## ArgRS (Probable arginine--tRNA ligase, cytoplasmic) in Drosophila melanogaster

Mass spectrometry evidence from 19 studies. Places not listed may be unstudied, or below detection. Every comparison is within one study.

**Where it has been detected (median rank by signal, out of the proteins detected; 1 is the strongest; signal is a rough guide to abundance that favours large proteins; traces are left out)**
- preblastoderm embryo extract; rank 240 of 2500 (1 study)
- S2R+ cells; rank 600 of 4200 (1 study)
- S2 cells; rank 580 of 1400 (1 study)
- prepupa; rank 1300 of 6900 (1 study)
- S2 cells (Drosophila melanogaster with Cricket paralysis virus); rank 590 of 1400 (1 study)
- larva; rank 1200 of 5100 (2 studies, 1100 to 1200)
- testis; rank 1300 of 5700 (1 study)
- embryo; rank 700 of 1600 (1 study)
- male accessory gland; rank 690 of 1500 (1 study)
- whole body; rank 1300 of 4900 (2 studies, 320 to 2300)
- midgut; rank 860 of 1900 (2 studies, 770 to 940)
- flight muscle; rank 980 of 2200 (1 study)
- head; rank 1800 of 4600 (4 studies, 530 to 2200)

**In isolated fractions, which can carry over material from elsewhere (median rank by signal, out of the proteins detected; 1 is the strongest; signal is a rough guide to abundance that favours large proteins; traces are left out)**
- ovarian somatic cells, chromatin; rank 140 of 690 (1 study)
- S2 cells, lipid droplets; rank 400 of 4100 (1 study)
- L2-4 cells, soluble nuclear extract; rank 400 of 3800 (1 study)
- L2-4 cells, chromatin; rank 560 of 3400 (1 study)
- L2-4 cells, cytoplasm; rank 700 of 3300 (1 study)
- L2-4 cells, membranes; rank 760 of 3900 (1 study)